**ZPR1 (Zinc finger chaperone ZPR1), Saccharomyces cerevisiae**

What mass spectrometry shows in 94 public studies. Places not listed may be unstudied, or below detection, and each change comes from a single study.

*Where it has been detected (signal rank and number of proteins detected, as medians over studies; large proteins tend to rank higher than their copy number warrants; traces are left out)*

* cultured cells  rank 580 of 3000 (85 studies, middle half 470 to 760)
* colonies  rank 580 of 2500 (1 study)
* meiotic cells  rank 1200 of 2600 (1 study)

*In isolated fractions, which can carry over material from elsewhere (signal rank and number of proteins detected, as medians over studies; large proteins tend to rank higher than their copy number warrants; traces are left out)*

* cultured cells, soluble fraction  rank 310 of 2700 (2 studies, 280 to 340)
* cultured cells, nucleus  rank 380 of 3300 (1 study)
* cultured cells, cytosol  rank 360 of 2600 (1 study)
* cultured cells, insoluble fraction  rank 700 of 3000 (2 studies, 650 to 740)
* cultured cells, 12,000 g pellet  rank 1000 of 3600 (1 study)
* cultured cells, 24,000 g pellet  rank 1000 of 3400 (1 study)
* cultured cells, chromatin  rank 1300 of 4600 (1 study)

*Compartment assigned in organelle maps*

* cytosol  yeast cells

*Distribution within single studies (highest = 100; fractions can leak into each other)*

* fractions of cultured cells: whole 100, carbonate-washed membranes 31, crude membranes 27, ER membranes, Rtn1 immunoisolation 18
* fractions of cultured cells: 100 kDa filter retentate 100, 50 kDa filter retentate 92, 30 kDa filter retentate 12
* fractions of cultured cells: cytosol 100, 3,000 g pellet 27, 12,000 g pellet 26, 6,000 g pellet 23, down to 78,000 g pellet 8

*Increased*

* soluble fraction of Saccharomyces cerevisiae cultures | 42 °C for 30 min vs 25 °C | 2.1× (n=6)
* soluble fraction of Saccharomyces cerevisiae cultures | 42 °C for 30 min then recovery at 25 °C vs 25 °C | 1.6× (n=3)
* Saccharomyces cerevisiae cells in culture, treated with bortezomib | heat stress 42 °C for 30 min vs 25 °C, both with bortezomib | 2.1× (n=3)
* Saccharomyces cerevisiae cells | 42 °C for 60 min vs 25 °C, wild type | 2.2× (n=3)
* Saccharomyces cerevisiae anchor-away strain cells | 42 °C for 30 min vs 25 °C, control strain | 1.7× (n=3)
* formaldehyde cross-linked total lysate (low-speed clarified) of Saccharomyces cerevisiae cells expressing Myc-tagged Tpk3 | heat stress (39 C) vs unstressed | 2.8× (n=3)
* high-speed sedimentation fractions of cross-linked lysate of Saccharomyces cerevisiae cells expressing Myc-tagged Tpk3 | heat stress (39 C) vs unstressed, supernatant fraction | 2.6× (n=3)
* clarified lysate of Saccharomyces cerevisiae BY4742 cells from log-phase culture | desiccated and rehydrated soluble fraction vs total lysate | 1.8× (n=3)
* haploid Saccharomyces cerevisiae cells grown in SCD medium | prior heat shock vs no heat shock, 1 h glucose starvation | 1.8× (n=4)
* haploid Saccharomyces cerevisiae cells grown in SCD medium | prior heat shock vs no heat shock, 1 h glucose starvation with antimycin A | 1.9× (n=4)
* haploid Saccharomyces cerevisiae cells grown in SCD medium | prior heat shock vs no heat shock, 20 h glucose starvation with antimycin A | 2.7× (n=4)

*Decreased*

* wild-type Saccharomyces cerevisiae cells grown in SCD medium | tunicamycin (4 h) vs untreated | 1.7× (n=4)
* wild-type Saccharomyces cerevisiae cells grown in SCD medium | tunicamycin (4 h) vs untreated, in rpn4 deletion cells | 1.7× (n=4)
* Saccharomyces cerevisiae cells | Hsf1 depletion with Msn2/Msn4 deletion vs wild type, at 42 °C for 60 min | 1.6× (n=3)
* Saccharomyces cerevisiae anchor-away strain cells | Hsf1 depletion with Msn2/Msn4 deletion vs control strain, at 37 °C for 30 min | 2.2× (n=3)
* Saccharomyces cerevisiae anchor-away strain cells | Hsf1 depletion with Msn2/Msn4 deletion vs control strain, at 42 °C for 30 min | 2× (n=3)
* Saccharomyces cerevisiae BY4741 yeast cells | spe1 deletion vs wild type, both under 6 h nitrogen starvation | 1.5× (n=4)
* Saccharomyces cerevisiae cells | ethanol vs glucose as carbon source, wild type | 1.6× (n=4)

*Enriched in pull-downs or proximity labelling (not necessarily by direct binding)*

* cobalt-affinity pull-downs from UV-irradiated Saccharomyces cerevisiae W303 cells | His-Hsp90-Bpa pull-down vs untagged strain pull-down | quantified only in Hsp90-Bpa (n=3)

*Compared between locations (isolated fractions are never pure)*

* Saccharomyces cerevisiae cells expressing Elo3 bait grown in SCD complete medium | Elo3-isolated ER membranes vs whole cell lysate | 2.3× lower (n=3)
* Saccharomyces cerevisiae cells expressing Rtn1 bait grown in SCD complete medium | Rtn1-isolated ER membranes vs whole cell lysate | 2.1× lower (n=3)

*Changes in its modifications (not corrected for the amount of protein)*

* S262 phosphorylation (P53303): Saccharomyces cerevisiae wild-type cells grown in synthetic dextrose complete medium | nitrogen starvation vs exponential growth, wild type | 2.1× lower (n=6)
* S481 phosphorylation (P53303): Saccharomyces cerevisiae cells grown in synthetic dextrose complete medium | rapamycin for 1 h vs untreated, in npr1 deletion cells | 3.7× higher (n=3)